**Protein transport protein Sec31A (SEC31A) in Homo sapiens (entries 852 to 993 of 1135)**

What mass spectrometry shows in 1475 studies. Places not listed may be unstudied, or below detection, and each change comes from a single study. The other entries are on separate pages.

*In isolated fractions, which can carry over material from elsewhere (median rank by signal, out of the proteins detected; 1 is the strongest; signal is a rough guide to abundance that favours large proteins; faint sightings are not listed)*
  fibroblasts, cytosol (Homo sapiens with Murine respirovirus): rank 220 of 5900 (1 study)
  Huh7 cells, cytoplasm: rank 240 of 5700 (1 study)
  rhabdomyosarcoma cells, membranes: rank 230 of 4500 (1 study)
  PC-3 cells, extracellular vesicles: rank 220 of 3600 (1 study)
  MIHA cells, extracellular vesicles: rank 170 of 1800 (1 study)
  engineered vascular tissue, soluble extract: rank 370 of 8100 (1 study)
  LNCaP cells, extracellular vesicles: rank 250 of 3800 (1 study)
  engineered vascular tissue, ECM-enriched extract (guanidine): rank 380 of 7800 (1 study)
  K562 cells, NP-40-soluble fraction: rank 320 of 5400 (1 study)
  fibroblasts, organelles: rank 370 of 6700 (1 study)
  fibroblasts, organelles (Homo sapiens with Murine respirovirus): rank 380 of 6700 (1 study)
  MCF10A cells, extracellular vesicles: rank 220 of 2100 (1 study)
  HBEC34-KT cells, culture medium: rank 380 of 5000 (1 study)
  Huh7 cells, culture medium: rank 220 of 1400 (1 study)
  MHCC97L cells, extracellular vesicles: rank 240 of 1500 (1 study)
  MDA-MB-231 cells, extracellular vesicles: rank 290 of 2100 (1 study)
  foreskin fibroblasts, cytoplasm: rank 490 of 5900 (1 study)
  SK-BR-3 cells, membranes: rank 330 of 2500 (1 study)
  HUVEC, culture medium: rank 380 of 3100 (1 study)
  MDA-MB-231 cells, sheddome supernatant: rank 320 of 2100 (1 study)
  breast fibroblasts, extracellular vesicles: rank 300 of 1900 (1 study)
  pancreatic stellate cells, culture medium: rank 320 of 2100 (1 study)
  iPSC-derived cortical neurons, insoluble fraction: rank 410 of 3200 (1 study)
  MHCCLM3 cells, extracellular vesicles: rank 290 of 1500 (1 study)
  IMR-90 cells, insoluble fraction: rank 660 of 7300 (1 study)
  plasma cells, cell surface: rank 460 of 3500 (1 study)
  C91/PL cells, virions (Homo sapiens with Human T-lymphotropic virus 1): rank 360 of 2100 (1 study)
  liver, microsomes: rank 500 of 3800 (1 study)
  DiFi cells, extracellular nanoparticles: rank 300 of 1300 (1 study)
  brain microvascular endothelial cells, extracellular vesicles: rank 440 of 2900 (1 study)
  BJ fibroblasts, protein aggregates: rank 320 of 1500 (1 study)
  angular gyrus, sarkosyl-insoluble fraction: rank 720 of 7500 (1 study)
  BLaER1 cells, chromatin: rank 570 of 4800 (1 study)
  placenta, extracellular matrix: rank 270 of 1100 (1 study)
  cerebral cortex, microvessels: rank 660 of 6100 (1 study)
  MDS-L cells, nucleus: rank 450 of 2400 (1 study)
  NCI-H358 cells in decellularized lung scaffold, extracellular matrix extract (Homo sapiens with Rattus norvegicus): rank 500 of 3000 (1 study)
  MDA-MB-231 cells, culture medium: rank 510 of 3000 (1 study)
  HEK293F cells, nucleus: rank 670 of 5100 (1 study)
  iPSC-derived cardiac fibroblast matrix, decellularized extracellular matrix: rank 720 of 5700 (1 study)
  vascular smooth muscle cells, extracellular vesicles: rank 600 of 3900 (1 study)
  virions (Human betaherpesvirus 5 with Homo sapiens): rank 420 of 1800 (1 study)
  kidney organoids, cellular fraction: rank 630 of 4100 (1 study)
  appendix, lysosome-enriched fraction: rank 460 of 2100 (1 study)
  IMR-90 cells, soluble fraction: rank 860 of 7100 (1 study)
  fibroblasts, nucleus (Homo sapiens with Murine respirovirus): rank 850 of 6600 (1 study)
  Expi293F cells, extracellular vesicles: rank 560 of 2900 (1 study)
  liver, low-speed pellet: rank 640 of 3600 (1 study)
  PC-3 cells, membranes: rank 720 of 4600 (1 study)
  fibroblasts, nucleus: rank 870 of 6600 (1 study)
  fetal cortex cerebroids, insoluble extracellular matrix fraction: rank 530 of 2500 (1 study)
  cerebral cortex, synaptoneurosomes: rank 790 of 5400 (1 study)
  ARPE-19 cells, extracellular vesicles: rank 450 of 1700 (1 study)
  virions (Zaire ebolavirus with Homo sapiens): rank 640 of 3300 (1 study)
  trophectoderm stem cells, nanovesicles: rank 500 of 2100 (1 study)
  glioblastoma cells, culture medium: rank 550 of 2400 (1 study)
  MCF-7 cells, extracellular vesicles: rank 530 of 2100 (3 studies, 240 to 610)
  C-33 A cells, cytoplasm: rank 560 of 2300 (1 study)
  iPSC-derived astrocytes, culture medium: rank 660 of 3100 (1 study)
  ASC52telo cells, extracellular vesicles: rank 720 of 3700 (1 study)
  metastatic melanoma tissue, extracellular vesicles: rank 930 of 6000 (1 study)
  angular gyrus, Sarkosyl-soluble fraction: rank 770 of 4000 (1 study)
  Jurkat cells, extracellular vesicles: rank 780 of 4100 (2 studies, 490 to 1100)
  HCT116 cells, cytoplasm: rank 640 of 2700 (1 study)
  bronchial epithelial cells, mucus: rank 780 of 4000 (1 study)
  retinal pigment epithelium, mitochondria-enriched fraction: rank 800 of 4100 (1 study)
  cancer-associated fibroblasts, culture medium: rank 800 of 4100 (1 study)
  kidney organoids, extracellular matrix: rank 750 of 3500 (1 study)
  N/TERT keratinocytes, cell surface: rank 680 of 2800 (1 study)
  AMO-1 cells, cell surface: rank 740 of 3300 (1 study)
  liver, RIPA-soluble fraction: rank 620 of 2200 (1 study)
  nasal epithelial cells, mucus: rank 830 of 4000 (1 study)
  RPE1 cells, chromatin: rank 900 of 4600 (1 study)
  MRC-5 cells, membranes: rank 700 of 2800 (1 study)
  L363 cells, cell surface: rank 730 of 3000 (1 study)
  breast adipose tissue, extracellular vesicles: rank 650 of 2300 (1 study)
  myotubes, culture medium: rank 680 of 2500 (1 study)
  HNSCC cell lines, culture medium: rank 760 of 3000 (1 study)
  RPMI 8226 cells, cell surface: rank 810 of 3400 (1 study)
  lung cancer cell lines, culture medium: rank 890 of 4100 (1 study)
  HEK293 cells, cytosol: rank 820 of 3500 (1 study)
  LS1034 cells, culture medium: rank 1100 of 5700 (1 study)
  PNT2 cells, membranes: rank 780 of 3000 (1 study)
  iPSC-derived astrocytes, extracellular vesicles (Homo sapiens with JC polyomavirus): rank 870 of 3600 (1 study)
  P493-6 cells, membranes: rank 760 of 2700 (1 study)
  pancreatic cancer cell lines, culture medium: rank 940 of 4100 (1 study)
  HEK293 cells, culture medium: rank 740 of 2500 (1 study)
  pancreatic cancer cell lines, cell surface: rank 900 of 3600 (1 study)
  naive pluripotent stem cells, chromatin: rank 1100 of 5600 (1 study)
  BEAS-2B cells, nucleus: rank 920 of 3600 (1 study)
  KE-37 cells, centrosomes: rank 850 of 3000 (1 study)
  iPSC-derived astrocytes, extracellular vesicles: rank 940 of 3600 (1 study)
  HEK293 cells, soluble fraction: rank 1000 of 4300 (1 study)
  MOLM-14 cells, extracellular vesicles: rank 850 of 2800 (1 study)
  MDA-MB-231 cells, cytosol: rank 1000 of 4200 (1 study)
  colorectal cancer organoids, culture medium: rank 1000 of 3700 (1 study)
  colorectal cancer cell lines, culture medium: rank 1100 of 4100 (1 study)
  HEK293F cells, cytoplasm: rank 1300 of 5700 (1 study)
  neuroblastoma xenograft, plasma membrane: rank 1200 of 4400 (1 study)
  glioblastoma cells, mitochondria-associated membranes: rank 1700 of 7500 (1 study)
  HEK293T cells, microsomes: rank 1600 of 6400 (1 study)
  LAPC-4 cells, extracellular vesicles: rank 1600 of 5600 (1 study)

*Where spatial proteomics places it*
  dense cytosol: MRC-5 cells, fibroblasts

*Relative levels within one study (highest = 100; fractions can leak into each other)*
  thyroid cancer cells 100, pleura cancer cell lines 93, kidney cancer cell lines 87, breast cancer cell lines 76, down to upper aerodigestive tract cancer cell lines 29
  SUM185PE cells 100, HCC2157 cells 84, BT-549 cells 75, MDA-MB-453 cells 74, down to MDA-MB-468 cells 55
  hepatocytes 100, hepatic stellate cells 80, liver sinusoidal endothelial cells 66, Kupffer cells 34
  foreskin fibroblasts 100, embryoid bodies 35, induced pluripotent stem cells 32
  HT-29 cells 100, induced pluripotent stem cells 94, RKO cells 51
  foreskin fibroblasts 100, embryoid bodies 44, embryonic stem cells 43
  foreskin fibroblasts 100, embryoid bodies 54, embryonic stem cells 45
  Mono-Mac-6 cells 100, EOL-1 cells 95, MM6 cells 92, PL-21 cells 89, down to KG-1 cells 42
  RPMI-7951 cells 100, G-361 cells 74, SK-MEL-3 cells 52, A375 cells 48, down to SK-MEL-1 cells 41
  TT cells 100, SU.86.86 cells 65, COR-L24 cells 47, KYSE-270 cells 42
  Hs 766T cells 100, AsPC-1 cells 45, MIA PaCa-2 cells 22, PL45 cells 13
  foreskin fibroblasts 100, 2102Ep cells 40, embryonic stem cells 31
  iPSC-derived endothelial cells 100, HUVEC 91, induced pluripotent stem cells 18
  fractions of trophectoderm stem cells: whole 100, extracellular vesicles 32, nanovesicles 27
  RPE1 cells 100, U2OS cells 65, HEK293T cells 41, HCT116 cells 28
  HepG2 cells 100, SNU-387 cells 91, Huh7 cells 85, PLC/PRF/5 cells 75, down to HLE cells 33
  BLM cells 100, NCI-H1975 cells 91, SK-MEL-2 cells 82, LPS141 cells 72, down to Jurkat cells 28
  HPAC cells 100, Panc 10.05 cells 89, SW1990 cells 85, PANC-1 cells 74, down to AsPC-1 cells 39
  HepG2 cells 100, SNU-387 cells 90, Huh7 cells 85, PLC/PRF/5 cells 75, down to HLE cells 33
  GIN31 cells 100, astrocytes 67, GIN8 cells 51, GIN28 cells 46
  GIN31 cells membranes 100, astrocytes membranes 97, GIN8 cells membranes 82, GIN28 cells membranes 43
  pancreatic stellate cells 100, PANC-1 and stellate cell co-culture 58, PANC-1 cells 38
  KURAMOCHI cells 100, OVSAHO cells 89, SK-OV-3 cells 77, CaOV3 cells 60, down to ES-2 cells 34
  fractions of neural stem cells: cytosol 100, whole 88, nucleus 23
  fractions of MDA-MB-231 cells: small extracellular vesicles 100, blebbisomes 36, large extracellular vesicles 33, motile vesicles 31

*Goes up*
  human A549 lung carcinoma cells (lysate) | actinomycin D + nutlin-3a vs untreated | 3.5-fold (n=3)
  human A673 Ewing sarcoma cells with doxycycline-inducible EWSR1-FLI1 shRNA | doxycycline-induced EWSR1-FLI1 knockdown vs untreated | 1.6-fold (n=3)
  surgically resected breast tissue from patients with triple-negative breast cancer | triple-negative breast tumor vs matched adjacent non-tumor tissue | 1.7-fold (n=9)
  human Calu-3 cells | SARS-CoV-2 infection (24 h) vs mock | 1.5-fold (n=3)
  human cerebral organoids derived from stem cells | day 43 vs day 0 of differentiation | 1.4-fold (n=4)
  human cerebral organoids derived from stem cells | day 70 vs day 0 of differentiation | 1.5-fold (n=4)
  human cerebral organoids derived from stem cells | day 120 vs day 0 of differentiation | 1.5-fold (n=4)
  cultured human cancer cells carrying mutant p53 R273H | p53 and p62 double knockdown vs control shRNA | 1.6-fold (n=2)
  human HCT116 cells with auxin-inducible degron-tagged UPF1 | auxin-induced UPF1 depletion (6 h) vs DMSO | 2.9-fold (n=4)
  human HCT116 cells with auxin-inducible degron-tagged UPF1 | auxin-induced UPF1 depletion (12 h) vs DMSO | 7.6-fold (n=3)
  human HCT116 cells with auxin-inducible degron-tagged UPF1 | auxin-induced UPF1 depletion (15 h) vs DMSO | 12-fold (n=5)
  human HCT116 cells with auxin-inducible degron-tagged UPF1 | auxin-induced UPF1 depletion (18 h) vs DMSO | 9.2-fold (n=5)
  human HCT116 cells with auxin-inducible degron-tagged UPF1 | auxin-induced UPF1 depletion (24 h) vs DMSO | 11-fold (n=4)
  urea-soluble insoluble fraction of human HEK293 cells transfected with huntingtin exon 1 constructs | Httex1 72Q vs Httex1 16Q | 200-fold (n=3)